## A2m, Alpha-2-macroglobulin in Rattus norvegicus

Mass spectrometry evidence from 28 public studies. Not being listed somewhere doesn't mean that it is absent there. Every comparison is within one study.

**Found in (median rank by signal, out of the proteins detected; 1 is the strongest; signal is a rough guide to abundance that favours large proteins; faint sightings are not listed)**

- cerebrospinal fluid [rank 19 of 730 (2 studies, 15 to 23)]
- blood plasma [rank 78 of 670 (2 studies, 26 to 130)]
- blood [rank 160 of 1400 (1 study)]
- heart primordium [rank 570 of 7200 (1 study)]
- primitive heart tube [rank 710 of 7100 (1 study)]
- liver microtissues [rank 310 of 880 (1 study)]
- retina [rank 210 of 350 (1 study)]
- spinal cord [rank 1000 of 6200 (3 studies, 940 to 1700)]
- heart ventricle [rank 620 of 2100 (1 study)]
- right atrium [rank 1400 of 5700 (1 study)]
- neurointermediate lobe of pituitary [rank 1600 of 7400 (2 studies, 1500 to 1800)]
- left atrium [rank 1600 of 5600 (1 study)]
- left ventricle [rank 1700 of 5400 (1 study)]
- cochlea [rank 1200 of 2000 (1 study)]
- brain [rank 2100 of 5700 (2 studies, 920 to 3300)]
- right ventricle [rank 2100 of 5300 (1 study)]
- cardiomyocytes [rank 2000 of 4200 (2 studies, 370 to 3600)]
- ovary [rank 1500 of 2400 (1 study)]
- hippocampus [rank 3400 of 7300 (2 studies, 2800 to 4000)]
- trigeminal ganglion [rank 2800 of 4800 (1 study)]

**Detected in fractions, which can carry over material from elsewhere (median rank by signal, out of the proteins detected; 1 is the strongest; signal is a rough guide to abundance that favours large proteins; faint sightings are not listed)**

- primary hepatocytes, culture medium [rank 140 of 720 (1 study)]
- liver, microsomes [rank 1400 of 5400 (1 study)]

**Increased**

- hypoxia-ischemia with placebo vs sham surgery — right brain hemisphere of postnatal day 7 Wistar rat pups — 1.7-fold (n=12)
- MCAO with 1 day reperfusion vs sham — right cerebral cortex of adult rats — 2.1-fold (n=4)
- MCAO with 7 days reperfusion vs sham — right cerebral cortex of adult rats — 4.4-fold (n=4)
- MCAO with 14 days reperfusion vs sham — right cerebral cortex of adult rats — 2.9-fold (n=4)
- NHE6 knockout vs wild type — hippocampus of young (1.5-month-old) male rats — 2.8-fold (n=7)
- NHE6 knockout vs wild type — hippocampus of 8.5-month-old male rats — 3.7-fold (n=7)
- pregnancy (day 18 of gestation) vs non-pregnant — liver of adult female Wistar rats — quantified only in pregnant (n=7)

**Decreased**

- Rbm20 knockout vs wild type — ventricular heart tissue of 3-week-old rats — 2.2-fold (n=8)
- 750 µM phenobarbital (72 h) vs untreated — rat 3D liver microtissues (spheroids of hepatocytes) — 1.5-fold (n=4)
- 2 µM tebufenpyrad (24 h) vs DMSO solvent control — culture medium (secretome) of primary rat hepatocytes — 2.5-fold (n=3)

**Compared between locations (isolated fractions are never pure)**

- right atrium vs right ventricle — heart tissue of rats — 2.1-fold higher (n=3)
- testis vs liver, both fresh frozen — Rattus norvegicus — 4.5-fold lower (n=4)